PIH1D1 PIH1 domain-containing protein 1, Homo sapiens (entries 1 to 263 of 527)

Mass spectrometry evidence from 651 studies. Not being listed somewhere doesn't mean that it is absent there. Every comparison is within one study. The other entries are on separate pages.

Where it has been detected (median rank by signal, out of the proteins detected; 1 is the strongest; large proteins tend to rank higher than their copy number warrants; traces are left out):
- melanoma tumor; rank 66 of 2700 (1 study)
- cardiac organoids; rank 110 of 6600 (1 study)
- LGG275 astrocytoma cells; rank 310 of 5300 (1 study)
- lymphoma cell lines; rank 1900 of 9100 (1 study)
- 1321N1 cells; rank 2000 of 11000 (1 study)
- mammary xenograft tumor (Homo sapiens with Mus musculus); rank 1800 of 8100 (1 study)
- head and neck squamous cell carcinoma tumor; rank 1900 of 9200 (1 study)
- Hs 578T cells; rank 1500 of 5500 (1 study)
- prostate cancer cells; rank 1500 of 5800 (2 studies, 1100 to 2000)
- QBI-293 cells; rank 1800 of 7000 (1 study)
- 143B cells; rank 1400 of 4500 (1 study)
- HCT-15 cells; rank 1600 of 5900 (2 studies, 1600 to 1700)
- NT2 cells; rank 1700 of 6100 (2 studies, 1200 to 2100)
- pancreatic cancer cells; rank 1800 of 7000 (2 studies, 1700 to 1900)
- HEK293A cells; rank 1500 of 4400 (1 study)
- MUTZ-3 cells; rank 1500 of 4200 (1 study)
- T24 cells; rank 1800 of 6100 (2 studies, 1200 to 2400)
- soleus muscle; rank 1800 of 5800 (1 study)
- AC16 cells (Homo sapiens with Severe acute respiratory syndrome coronavirus 2); rank 1600 of 4400 (1 study)
- SNU-387 cells; rank 1900 of 6300 (2 studies, 150 to 3700)
- SK-N-SH cells (Homo sapiens with Severe acute respiratory syndrome coronavirus 2); rank 1700 of 4600 (1 study)
- BeWo b30 cells; rank 1600 of 4000 (1 study)
- Ishikawa cells; rank 1600 of 3900 (1 study)
- SCaBER cells; rank 1900 of 5400 (1 study)
- HPAC cells; rank 2000 of 6100 (1 study)
- iPSC-derived dopaminergic neurons; rank 2400 of 8800 (1 study)
- HUVEC-CS cells; rank 2000 of 5900 (1 study)
- iPSC-derived cardiomyocytes; rank 2500 of 8800 (2 studies, 1300 to 3600)
- mobilized peripheral blood CD34+ cells; rank 2400 of 8300 (1 study)
- H460 cells; rank 2100 of 6500 (1 study)
- A2780 cells; rank 2200 of 7300 (3 studies, 2000 to 3000)
- LM3 cells; rank 1900 of 5300 (1 study)
- RD cells; rank 2300 of 7700 (2 studies, 2200 to 2500)
- LS1034 cells; rank 2400 of 7900 (1 study)
- LS180 cells; rank 2800 of 11000 (1 study)
- SK-OV-3 cells; rank 1700 of 3900 (3 studies, 1100 to 3300)
- Caco-2 cells; rank 2200 of 6800 (3 studies, 2000 to 3300)
- A375R cells; rank 2000 of 5600 (1 study)
- A431 cells; rank 2400 of 8000 (2 studies, 2000 to 2900)
- OCI-Ly1 cells; rank 2400 of 7900 (1 study)
- UM-UC-3 cells; rank 2000 of 5200 (1 study)
- 22Rv1 cells; rank 2100 of 6000 (5 studies, 870 to 3900)
- iPSC-derived cardiomyocyte differentiation culture; rank 1800 of 4400 (1 study)
- Burkitt lymphoma tumor; rank 2000 of 4900 (1 study)
- HEK293 Flp-In cells; rank 2600 of 8400 (1 study)
- H1299 cells; rank 2400 of 7300 (3 studies, 1400 to 2500)
- B-ALL cells; rank 1200 of 1800 (1 study)
- DLD-1 cells; rank 1800 of 3800 (9 studies, middle half 1600 to 2000)
- HMy2.C1R cells; rank 2500 of 7700 (1 study)
- OVCAR-3 cells; rank 2700 of 8700 (2 studies, 1700 to 3700)
- skin; rank 2100 of 5200 (1 study)
- MV4-11 cells; rank 2300 of 6300 (6 studies, 1400 to 3500)
- colon organoids; rank 2500 of 7500 (1 study)
- Huh7 cells (Homo sapiens with Severe acute respiratory syndrome coronavirus 2); rank 2200 of 5900 (2 studies, 1400 to 3000)
- Flp-In 293 cells; rank 2600 of 7700 (1 study)
- A549-ACE2 cells (Homo sapiens with Severe acute respiratory syndrome coronavirus 2); rank 2200 of 5700 (3 studies, 2200 to 4200)
- OCI-AML2 cells; rank 1900 of 4400 (2 studies, 790 to 3100)
- Panc 10.05 cells; rank 2200 of 5500 (1 study)
- tonsil; rank 2100 of 5000 (1 study)
- melanoma cells; rank 2500 of 7400 (1 study)
- HEK293 cells; rank 2400 of 6700 (38 studies, middle half 2000 to 2900)
- medulloblastoma tumor; rank 2700 of 8300 (1 study)
- Ewing sarcoma xenograft tumors (Homo sapiens with Mus musculus); rank 2200 of 5600 (1 study)
- A375 cells; rank 2300 of 6100 (11 studies, middle half 1900 to 2600)
- P12-ICHIKAWA cells; rank 1700 of 3300 (1 study)
- NIH:OVCAR-3 cells; rank 2100 of 4900 (1 study)
- A549-ACE2 cells (Homo sapiens with Severe acute respiratory syndrome-related coronavirus); rank 2300 of 5700 (1 study)
- HEK293T cells; rank 2200 of 5400 (35 studies, middle half 1700 to 2900)
- dermal microvascular endothelial cells; rank 2500 of 6700 (2 studies, 1700 to 3200)
- leukemic stem/progenitor cells; rank 2700 of 7800 (1 study)
- BLM cells; rank 2700 of 7700 (1 study)
- A549 cells (Homo sapiens with Influenza A virus); rank 2500 of 7100 (4 studies, 2300 to 4800)
- A549-ACE2 cells; rank 2300 of 5700 (3 studies, 2200 to 4300)
- SW480 cells; rank 2500 of 6700 (8 studies, middle half 2000 to 3500)
- MOLM-13 cells; rank 2300 of 5800 (3 studies, 1600 to 3300)
- 293T cells; rank 2700 of 7600 (1 study)
- BE(2)-C cells; rank 2300 of 5400 (2 studies, 1100 to 3400)
- Jurkat cells; rank 2500 of 6500 (13 studies, middle half 2100 to 3000)
- 293T cells (Homo sapiens with Severe acute respiratory syndrome coronavirus 2); rank 2700 of 7600 (1 study)
- Ramos cells; rank 2300 of 5500 (4 studies, 2200 to 2700)
- cultured adipocytes; rank 2400 of 6000 (1 study)
- EBC-1 cells; rank 2200 of 5000 (2 studies, 1600 to 2800)
- HaCaT cells; rank 2900 of 8400 (3 studies, 2300 to 4000)
- telencephalic organoids; rank 2400 of 5900 (1 study)
- embryoid bodies; rank 2700 of 7200 (1 study)
- BT40 cells; rank 2100 of 4600 (1 study)
- HT-29 cells; rank 2700 of 7500 (5 studies, 1700 to 4600)
- colon cancer cells; rank 2500 of 6100 (1 study)
- NCI-H1568 cells; rank 2700 of 7200 (1 study)
- U2OS cells; rank 2500 of 6400 (15 studies, middle half 2200 to 3000)
- OPM-2 cells; rank 2800 of 8100 (1 study)
- A549 cells (Homo sapiens with Influenza B virus); rank 2300 of 5300 (1 study)
- JeKo-1 cells; rank 2400 of 5500 (1 study)
- SNU-C5 cells (Homo sapiens with Escherichia coli); rank 3100 of 9100 (1 study)
- BEAS-2B cells; rank 2300 of 5100 (2 studies, 1300 to 3300)
- ACHN cells; rank 1900 of 3400 (1 study)
- CCRF-CEM cells; rank 1900 of 3600 (1 study)
- Ewing sarcoma cells; rank 2800 of 7300 (1 study)
- MCF10A cells; rank 2800 of 7300 (4 studies, 2000 to 3500)
- H1688 cells; rank 1500 of 2200 (1 study)
- dermal fibroblasts; rank 2400 of 5400 (4 studies, 1700 to 5100)
- A549 cells; rank 2600 of 6500 (22 studies, middle half 2400 to 2900)
- hTERT RPE-1 cells; rank 2800 of 7100 (3 studies, 2200 to 3900)
- K562 cells; rank 2500 of 6000 (20 studies, middle half 2100 to 2900)
- MD55A3 cells; rank 2900 of 7700 (1 study)
- NT2-D1 cells; rank 2300 of 4800 (1 study)
- T-REx-293 cells; rank 2800 of 7100 (2 studies, 2600 to 3000)
- cancer cell lines; rank 2700 of 6900 (2 studies, 2300 to 3200)
- MDA-MB-231 cells; rank 2500 of 5900 (15 studies, middle half 2000 to 3300)
- D283 Med cells; rank 3200 of 9600 (1 study)
- A549 cells (Homo sapiens with Simian adenovirus Y25 with Severe acute respiratory syndrome coronavirus 2); rank 2600 of 6400 (1 study)
- Caki-1 cells; rank 1900 of 3400 (1 study)
- SNU-C5 cells; rank 3000 of 8000 (1 study)
- THP-1 cells; rank 2500 of 5500 (14 studies, middle half 1900 to 2900)
- Huh7 cells; rank 2900 of 7500 (8 studies, middle half 2600 to 3200)
- induced pluripotent stem cells; rank 2900 of 7800 (13 studies, middle half 2600 to 3200)
- RKO cells; rank 2800 of 7000 (5 studies, 2000 to 3800)
- MEL202 R625G-DEG cells; rank 3000 of 7900 (1 study)
- cultured breast cell line; rank 2800 of 6900 (1 study)
- KCNR cells; rank 3100 of 8700 (1 study)
- SCC13 cells; rank 2200 of 4400 (1 study)
- Patu-T cells; rank 1800 of 2800 (1 study)
- HL-60 cells; rank 2500 of 5500 (4 studies, 1300 to 3600)
- SK-HEP-1 cells; rank 2000 of 3600 (1 study)
- kidney organoids; rank 2000 of 3500 (1 study)
- H4 cells; rank 2400 of 5100 (1 study)
- stem cell-derived islets; rank 2300 of 4700 (1 study)
- neural stem cells; rank 3100 of 8400 (2 studies, 2900 to 3300)
- T47D cells; rank 2600 of 5900 (3 studies, 2500 to 3500)
- hESC-derived organoids; rank 2900 of 7200 (1 study)
- GP2d cells; rank 2800 of 6700 (1 study)
- PANC-1 cells; rank 2900 of 7200 (4 studies, 2600 to 4100)
- SK-MEL-147 cells; rank 3000 of 8000 (1 study)
- LN-229 cells; rank 1800 of 2900 (1 study)
- pancreas; rank 2700 of 6300 (2 studies, 2500 to 2900)
- SW1990 cells; rank 2900 of 7000 (1 study)
- HCT116 cells; rank 2600 of 5900 (24 studies, middle half 2100 to 3100)
- LX-2 cells; rank 2900 of 7300 (2 studies, 2600 to 3300)
- medulloblastoma; rank 3000 of 7700 (2 studies, 2700 to 3400)
- AC16 cells; rank 2800 of 6500 (2 studies, 2700 to 2900)
- embryonic stem cells; rank 2900 of 7200 (5 studies, 2000 to 4800)
- MOLT-4 cells; rank 2600 of 5600 (2 studies, 2300 to 2800)
- iPSC-derived midbrain progenitor cells; rank 2800 of 6700 (1 study)
- brain endothelial cells; rank 3200 of 8500 (1 study)
- LP-1 cells; rank 3100 of 8100 (1 study)
- aortic endothelial cells; rank 3200 of 8600 (1 study)
- SUM159PT cells; rank 2700 of 6000 (4 studies, 2200 to 5000)
- H9 embryonic stem cells; rank 2300 of 4600 (1 study)
- prostate tumor orthograft (Homo sapiens with Mus musculus); rank 1800 of 2700 (1 study)
- Mast97 cells; rank 3200 of 8700 (1 study)
- A431/CCKBR cells; rank 2100 of 3500 (1 study)
- HGEK-16 gingival keratinocytes; rank 1900 of 3100 (1 study)
- LM2 cells; rank 3000 of 7400 (1 study)
- BJ-5ta cells; rank 2800 of 6400 (1 study)
- HGEK-16 gingival keratinocytes (Homo sapiens with Aggregatibacter aphrophilus); rank 2000 of 3300 (1 study)
- WPMY-1 cells; rank 2000 of 3100 (1 study)
- SW620 cells; rank 2900 of 6700 (4 studies, 1400 to 4400)
- SaOS-2 cells; rank 2600 of 5400 (2 studies, 1500 to 3700)
- PC-3 cells; rank 2900 of 6900 (7 studies, 1800 to 4100)
- KMS-34 cells; rank 2400 of 4700 (1 study)
- kidney endothelial cells; rank 3300 of 8500 (1 study)
- SK-MEL-28 cells; rank 3700 of 11000 (1 study)
- THP-1 macrophages; rank 2600 of 5500 (6 studies, 2100 to 3500)
- keratinocytes; rank 2300 of 4200 (1 study)
- RC-K8 cells; rank 3100 of 7800 (1 study)
- colorectal adenoma; rank 2600 of 5200 (2 studies, 2300 to 2800)
- CD4+ T cells; rank 3100 of 7700 (2 studies, 2300 to 4000)
- colorectal cancer organoids; rank 2800 of 6300 (2 studies, 2500 to 3100)
- KARPAS-45 cells; rank 2100 of 3400 (1 study)
- HGEK-16 gingival keratinocytes (Homo sapiens with Aggregatibacter actinomycetemcomitans); rank 2100 of 3300 (1 study)
- HEL92.1.7 cells; rank 2700 of 5800 (1 study)
- OV81.2 cells; rank 3000 of 7200 (1 study)
- Caco-2 cells (Homo sapiens with Severe acute respiratory syndrome coronavirus 2); rank 2600 of 5100 (4 studies, 2200 to 3500)
- NALM-6 cells; rank 3200 of 8100 (1 study)
- LOUCY cells; rank 2200 of 3600 (1 study)
- mesenchymal stem cells; rank 3100 of 7500 (1 study)
- NCI-H23 cells; rank 2800 of 6100 (2 studies, 2500 to 3200)
- SET-2 cells; rank 2800 of 5900 (1 study)
- SK-N-BE(2) cells; rank 3000 of 6800 (2 studies, 2800 to 3200)
- MAST109 cells; rank 3400 of 8700 (1 study)
- IGROV1 cells; rank 2600 of 5200 (1 study)
- granulosa cells; rank 2800 of 5700 (1 study)
- U1 cells (Homo sapiens with Human immunodeficiency virus 1); rank 2900 of 6400 (1 study)
- SNU-423 cells; rank 3000 of 6600 (1 study)
- AMO-1 cells; rank 2600 of 5300 (1 study)
- MFM223 and MDA-MB-231 cells; rank 3000 of 6900 (1 study)
- ALL-SIL cells; rank 2100 of 3300 (1 study)
- UT-7 cells; rank 2800 of 5900 (1 study)
- cervical squamous cell carcinoma cells; rank 2900 of 6300 (1 study)
- MOLT-16 cells; rank 2100 of 3400 (1 study)
- lung endothelial cells; rank 3400 of 8500 (1 study)
- foreskin fibroblasts; rank 3100 of 7200 (1 study)
- Huh7 cells (Homo sapiens with SARS coronavirus); rank 3000 of 6500 (1 study)
- motor cortex; rank 2000 of 3000 (1 study)
- HGEK-16 gingival keratinocytes (Homo sapiens with Aggregatibacter aphrophilus with Aggregatibacter actinomycetemcomitans); rank 2100 of 3300 (1 study)
- BT-474 cells; rank 2900 of 6100 (3 studies, 1900 to 3400)
- fibroblasts; rank 3200 of 7300 (3 studies, 2100 to 3900)
- U-937 cells; rank 2800 of 5800 (5 studies, 2400 to 3200)
- DU145 cells; rank 2900 of 6200 (2 studies, 2900 to 3000)
- HD-MB03 cells; rank 2500 of 4300 (2 studies, 1600 to 3400)
- KM12 cells; rank 3100 of 6700 (1 study)
- MO3.13 cells; rank 2100 of 3200 (1 study)
- fibroblasts (Homo sapiens with Murine respirovirus); rank 3200 of 7300 (1 study)
- exocrine pancreas; rank 3100 of 6700 (1 study)
- cancer-associated fibroblasts; rank 3100 of 6700 (2 studies, 3000 to 3200)
- THP-1 cells (Homo sapiens with Mycobacterium marinum); rank 2100 of 3100 (1 study)
- LNCaP AI cells; rank 3100 of 6700 (1 study)
- OCI-AML5 cells; rank 2900 of 5900 (1 study)
- RPMI-8226 cells; rank 3000 of 6200 (2 studies)
- ChiPS4 cells; rank 2400 of 3900 (1 study)
- germinal vesicle oocytes; rank 2900 of 6000 (1 study)
- neural progenitor cells; rank 3300 of 7500 (2 studies, 3200 to 3300)
- cholangiocytes; rank 3300 of 7500 (1 study)
- retinal pigment epithelium; rank 3200 of 7100 (1 study)
- HSB-2 cells; rank 2200 of 3300 (1 study)
- PEER cells; rank 2200 of 3400 (1 study)
- DAOY cells; rank 2900 of 5900 (2 studies, 2100 to 3800)
- activated CD4+ T cells; rank 2200 of 3400 (1 study)
- colorectal tumor; rank 3400 of 8000 (2 studies, 3000 to 3900)
- cardiac endothelial cells; rank 3500 of 8400 (1 study)
- MCF-7 cells; rank 3100 of 6600 (17 studies, middle half 2500 to 3500)
- NB4 cells; rank 2700 of 4900 (2 studies, 2500 to 2900)
- memory T cells; rank 2900 of 5500 (1 study)
- LS174T cells; rank 2600 of 4700 (2 studies, 2100 to 3200)
- PLB-985 cells; rank 3000 of 5900 (1 study)
- HCC1937 cells; rank 2500 of 4100 (1 study)
- jejunal enteroids; rank 3200 of 6700 (1 study)
- HUVEC; rank 3600 of 8500 (3 studies, 2900 to 3800)
- SK-N-BE(2)-C cells; rank 2700 of 4700 (1 study)
- U251 cells; rank 3200 of 6600 (2 studies, 3000 to 3400)
- CD8+ CAR-T cells; rank 3100 of 6400 (1 study)
- MEG-01 cells; rank 3300 of 7300 (2 studies, 2900 to 3700)
- MM.1S cells; rank 3100 of 6400 (6 studies, 2300 to 3900)
- blood outgrowth endothelial cells; rank 3600 of 8300 (1 study)
- teratoma; rank 2300 of 3400 (1 study)
- lung adenocarcinoma cells; rank 3300 of 7100 (2 studies, 2100 to 4500)
- SKOV3-IP1 cells; rank 3100 of 6300 (1 study)
- naive T cells; rank 2900 of 5400 (1 study)
- A549 cells (Homo sapiens with Severe acute respiratory syndrome coronavirus 2); rank 3000 of 6000 (2 studies, 2400 to 3700)
- honeycomb cyst airway; rank 2300 of 3500 (1 study)
- EA.hy926 cells; rank 3500 of 7900 (2 studies, 3400 to 3600)
- HEK293T cells (Homo sapiens with Severe acute respiratory syndrome coronavirus 2); rank 2900 of 5200 (1 study)
- C-28/I2 cells; rank 2400 of 3800 (1 study)
- GSC456 glioblastoma stem cells; rank 3300 of 7000 (1 study)
- SQ20B cells; rank 2300 of 3200 (1 study)
- skin fibroblasts; rank 2700 of 4500 (6 studies, 1200 to 4500)
- SW1463 cells; rank 3700 of 8600 (1 study)
- Huh7 cells (Homo sapiens with MERS coronavirus); rank 3300 of 6900 (1 study)
- pluripotent stem cells; rank 3000 of 5600 (1 study)
- cerebral organoids; rank 3400 of 7200 (4 studies, 2500 to 5000)
- H441 cells; rank 3500 of 7700 (2 studies, 3200 to 3800)
- C3A cells; rank 2300 of 3400 (1 study)
- PL-21 cells; rank 3000 of 5700 (1 study)
- KYSE-270 cells; rank 3600 of 8300 (1 study)
- Mono-Mac-6 cells; rank 3100 of 6000 (1 study)
- liver endothelial cells; rank 3700 of 8400 (1 study)
- U-87 MG cells; rank 3600 of 7900 (2 studies, 3400 to 3800)
- SIG-M5 cells; rank 3100 of 5800 (1 study)
- SH-SY5Y cells; rank 3500 of 7500 (10 studies, middle half 3100 to 4100)
- TEX cells; rank 3300 of 6800 (1 study)
- KG-1a cells; rank 3100 of 6000 (1 study)
- RS4;11 cells; rank 3100 of 5800 (1 study)
- Hep3B2.1-7 cells; rank 3300 of 6600 (1 study)